Os05g0465100 protein (Os05g0465100) in Oryza sativa [B9FJJ6]

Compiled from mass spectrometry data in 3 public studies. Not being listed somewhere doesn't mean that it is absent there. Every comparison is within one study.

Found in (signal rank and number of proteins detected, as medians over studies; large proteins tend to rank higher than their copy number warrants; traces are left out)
- shoot: #2300 of 4300 (1 study)
- shoot (Oryza sativa with Rhizoctonia solani): #2400 of 4300 (1 study)
- leaf: #3600 of 7700 (2 studies, 3000 to 4200)